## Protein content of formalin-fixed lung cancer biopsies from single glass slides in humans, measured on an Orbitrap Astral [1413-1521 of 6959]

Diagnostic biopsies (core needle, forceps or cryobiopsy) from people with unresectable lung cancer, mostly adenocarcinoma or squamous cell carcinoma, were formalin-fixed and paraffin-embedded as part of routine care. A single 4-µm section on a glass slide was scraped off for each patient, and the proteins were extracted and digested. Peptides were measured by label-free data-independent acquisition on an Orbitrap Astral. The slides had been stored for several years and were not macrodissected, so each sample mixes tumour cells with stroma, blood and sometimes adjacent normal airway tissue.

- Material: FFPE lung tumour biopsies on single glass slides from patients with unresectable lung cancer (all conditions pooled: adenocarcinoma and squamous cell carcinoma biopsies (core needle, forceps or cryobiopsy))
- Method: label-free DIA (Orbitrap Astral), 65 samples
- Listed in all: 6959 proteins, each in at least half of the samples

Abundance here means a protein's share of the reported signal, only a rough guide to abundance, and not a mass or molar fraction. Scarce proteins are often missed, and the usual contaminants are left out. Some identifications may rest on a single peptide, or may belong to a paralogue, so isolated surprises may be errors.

symbol	protein	abundance (%)	found in
MFAP2	Microfibrillar-associated protein 2	0.011	63/65
GMPPB	Mannose-1-phosphate guanylyltransferase catalytic subunit beta	0.011	64/65
PRCP	Lysosomal Pro-X carboxypeptidase	0.011	65/65
SF3B6	Splicing factor 3B subunit 6	0.011	65/65
C19orf53	Leydig cell tumor 10 kDa protein homolog	0.011	61/65
ABI1	Abl interactor 1	0.011	65/65
USP14	Ubiquitin carboxyl-terminal hydrolase 14	0.011	65/65
XRN2	5'-3' exoribonuclease 2	0.011	64/65
TRIM25	E3 ubiquitin/ISG15 ligase TRIM25	0.011	65/65
DPYSL4	Dihydropyrimidinase-related protein 4	0.011	64/65
DNAJA1	DnaJ homolog subfamily A member 1	0.011	65/65
SRPRA	Signal recognition particle receptor subunit alpha	0.011	64/65
CSTF2	Cleavage stimulation factor subunit 2	0.011	65/65
UPF1	Regulator of nonsense transcripts 1	0.011	65/65
ITGAV	Integrin alpha-V	0.011	64/65
SH3PXD2B	SH3 and PX domain-containing protein 2B	0.011	63/65
SNRNP40	U5 small nuclear ribonucleoprotein 40 kDa protein	0.011	65/65
UBA2	SUMO-activating enzyme subunit 2	0.011	65/65
GABARAPL2	Gamma-aminobutyric acid receptor-associated protein-like 2	0.011	64/65
BCAM	Basal cell adhesion molecule	0.011	65/65
PLOD1	Procollagen-lysine,2-oxoglutarate 5-dioxygenase 1	0.011	64/65
BDH2	Dehydrogenase/reductase SDR family member 6	0.011	64/65
COMMD2	COMM domain-containing protein 2	0.011	64/65
PPM1G	Protein phosphatase 1G	0.011	64/65
COL11A1	Collagen alpha-1(XI) chain	0.011	60/65
ABHD14B	Putative protein-lysine deacylase ABHD14B	0.011	65/65
ACO1	Cytoplasmic aconitate hydratase	0.011	65/65
CAD	Multifunctional protein CAD	0.011	65/65
NIT2	Omega-amidase NIT2	0.011	65/65
ABCE1	ATP-binding cassette sub-family E member 1	0.011	65/65
TPPP3	Tubulin polymerization-promoting protein family member 3	0.011	64/65
VPS29	Vacuolar protein sorting-associated protein 29	0.011	65/65
STOML1	Stomatin-like protein 1	0.011	53/65
ACBD3	Golgi resident protein GCP60	0.011	65/65
CES1	Liver carboxylesterase 1	0.011	65/65
EPPK1	Epiplakin	0.011	65/65
GART	Trifunctional purine biosynthetic protein adenosine-3	0.011	65/65
MIF	Macrophage migration inhibitory factor	0.011	65/65
EIF3F	Eukaryotic translation initiation factor 3 subunit F	0.011	65/65
C1S	Complement C1s subcomponent	0.011	65/65
SFXN1	Sideroflexin-1	0.011	65/65
EIF4E	Eukaryotic translation initiation factor 4E	0.011	65/65
TOR1AIP1	Torsin-1A-interacting protein 1	0.011	65/65
CAPRIN1	Caprin-1	0.011	65/65
TPP1	Tripeptidyl-peptidase 1	0.011	65/65
MAPK3	Mitogen-activated protein kinase 3	0.011	65/65
DCTN3	Dynactin subunit 3	0.011	65/65
AP3D1	AP-3 complex subunit delta-1	0.011	63/65
SACM1L	Phosphatidylinositol-3-phosphatase SAC1	0.011	65/65
TNPO1	Transportin-1	0.011	65/65
GTF2I	General transcription factor II-I	0.011	64/65
ATP5MF	ATP synthase F(0) complex subunit f, mitochondrial	0.011	64/65
DLG1	Disks large homolog 1	0.011	65/65
FUCA1	Tissue alpha-L-fucosidase	0.011	65/65
PHGDH	D-3-phosphoglycerate dehydrogenase	0.011	65/65
LSM14A	Protein LSM14 homolog A	0.011	64/65
PPP1R18	Phostensin	0.011	64/65
CMC1	COX assembly mitochondrial protein homolog	0.011	63/65
FXR1	RNA-binding protein FXR1	0.011	64/65
PSMF1	Proteasome inhibitor PI31 subunit	0.011	65/65
IGKV3D-20	Immunoglobulin kappa variable 3D-20	0.011	64/65
SEC61G	Protein transport protein Sec61 subunit gamma	0.011	65/65
UFC1	Ubiquitin-fold modifier-conjugating enzyme 1	0.011	65/65
ATL3	Atlastin-3	0.011	65/65
TPD52	Tumor protein D52	0.011	64/65
EIF2A	Eukaryotic translation initiation factor 2A	0.011	65/65
SERPINF1	Pigment epithelium-derived factor	0.011	65/65
TRA2A	Transformer-2 protein homolog alpha	0.011	63/65
C4A	Complement C4-A	0.011	36/65
TARDBP	TAR DNA-binding protein 43	0.011	65/65
CST3	Cystatin-C	0.011	65/65
TXNL1	Thioredoxin-like protein 1	0.011	65/65
FKBP10	Peptidyl-prolyl cis-trans isomerase FKBP10	0.011	64/65
PRPSAP2	Phosphoribosyl pyrophosphate synthase-associated protein 2	0.011	65/65
GPX3	Glutathione peroxidase 3	0.011	64/65
ENY2	Transcription and mRNA export factor ENY2	0.011	64/65
GAS2L2	GAS2-like protein 2	0.011	50/65
PRXL2A	Peroxiredoxin-like 2A	0.011	65/65
GNG2	Guanine nucleotide-binding protein G(I)/G(S)/G(O) subunit gamma-2	0.01	65/65
AKR7A2	Aflatoxin B1 aldehyde reductase member 2	0.01	65/65
PAPSS1	Bifunctional 3'-phosphoadenosine 5'-phosphosulfate synthase 1	0.01	64/65
SNRPB2	U2 small nuclear ribonucleoprotein B''	0.01	65/65
WIPF1	WAS/WASL-interacting protein family member 1	0.01	65/65
ADK	Adenosine kinase	0.01	65/65
PDCD5	Programmed cell death protein 5	0.01	64/65
MAT2A	S-adenosylmethionine synthase isoform type-2	0.01	65/65
PROS1	Vitamin K-dependent protein S	0.01	64/65
SH3GLB2	Endophilin-B2	0.01	65/65
STIM1	Stromal interaction molecule 1	0.01	65/65
MAGT1	Dolichyl-diphosphooligosaccharide--protein glycosyltransferase subunit MAGT1	0.01	65/65
TAP1	Antigen peptide transporter 1	0.01	64/65
LXN	Latexin	0.01	65/65
RNASE2	Non-secretory ribonuclease	0.01	61/65
ATP2B4	Plasma membrane calcium-transporting ATPase 4	0.01	64/65
REXO2	Oligoribonuclease, mitochondrial	0.01	65/65
DNAJB1	DnaJ homolog subfamily B member 1	0.01	65/65
GNAQ	Guanine nucleotide-binding protein G(q) subunit alpha	0.01	65/65
CDK5RAP3	CDK5 regulatory subunit-associated protein 3	0.01	64/65
EMILIN2	EMILIN-2	0.01	64/65
GMDS	GDP-mannose 4,6 dehydratase	0.01	64/65
C11orf58	chromosome 11 open reading frame 58	0.01	62/65
SERPINB9	Serpin B9	0.01	65/65
ENAH	Protein enabled homolog	0.01	65/65
SDCBP	Syntenin-1	0.01	65/65
PRKRA	Interferon-inducible double-stranded RNA-dependent protein kinase activator A	0.01	65/65
SHROOM3	Protein Shroom3	0.01	37/65
G3BP1	Ras GTPase-activating protein-binding protein 1	0.01	64/65
SYNE2	Nesprin-2	0.01	65/65
GRHPR	Glyoxylate reductase/hydroxypyruvate reductase	0.01	65/65